# Human plasma lipids 4 hours after versus before a control-fat test meal

Fasting blood was drawn from healthy adults, who then ate a meal containing a control fat, a blend of corn, safflower, sunflower and olive oils. Blood was drawn again 4 hours later. Dietary fat is carried from the gut into the circulation as triacylglycerols packed in chylomicrons.

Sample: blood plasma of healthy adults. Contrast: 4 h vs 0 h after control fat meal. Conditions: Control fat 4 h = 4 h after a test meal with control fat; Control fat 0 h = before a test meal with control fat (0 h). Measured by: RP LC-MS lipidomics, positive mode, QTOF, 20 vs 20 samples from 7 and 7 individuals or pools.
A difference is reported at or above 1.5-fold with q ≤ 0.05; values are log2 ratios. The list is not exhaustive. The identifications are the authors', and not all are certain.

Of 244 compounds tested, 32 were higher and none lower in “Control fat 4 h” than in “Control fat 0 h”.

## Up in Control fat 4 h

| name | log2 ratio | replicates agreeing |
| --- | --- | --- |
| TG 42:2 | +4.5 | 20/20 |
| TG 48:4 | +3.6 | 20/20 |
| TG 42:1 | +3.4 | 20/20 |
| TG 44:2 | +3.3 | 20/20 |
| TG 46:2 | +3.3 | 20/20 |
| TG 48:3 | +3.2 | 20/20 |
| TG 46:1 | +2.8 | 20/20 |
| TG 44:1 | +2.6 | 20/20 |
| TG 48:5 | +2.4 | 20/20 |
| TG 46:3 | +2.3 | 20/20 |
| TG 46:4 | +2.2 | 20/20 |
| TG 42:3 | +2.2 | 20/20 |
| TG 59:3 | +2.1 | 18/20 |
| TG 58:3 | +2.0 | 20/20 |
| TG 60:3 | +2.0 | 20/20 |
| TG 58:2 | +1.9 | 20/20 |
| TG 40:1 | +1.9 | 20/20 |
| TG 56:2 | +1.8 | 20/20 |
| TG 56:1 | +1.8 | 20/20 |
| TG 44:0 | +1.6 | 19/20 |
| TG 54:5 | +1.6 | 19/20 |
| TG 50:6 | +1.5 | 20/20 |
| TG 58:1 | +1.5 | 20/20 |
| TG 54:4 | +1.5 | 19/20 |
| TG 57:1 | +1.4 | 20/20 |
| TG 57:2 | +1.2 | 20/20 |
| TG 60:4 | +1.2 | 19/20 |
| TG 42:0 | +1.1 | 19/20 |
| TG 54:3 | +1.1 | 19/20 |
| TG 40:0 | +1.0 | 20/20 |
| PE 36:1 | +0.9 | 19/20 |
| LPE 18:2 | +0.6 | 20/20 |

Every lipid listed is a triacylglycerol and every change is an increase, which is the expected signature of a fat load. The rises are smaller than at 2 hours, and short species such as TG 42:2, TG 48:4 and TG 42:1 remain at the top. The 20 replicates per group come from only 7 volunteers sampled on repeated days.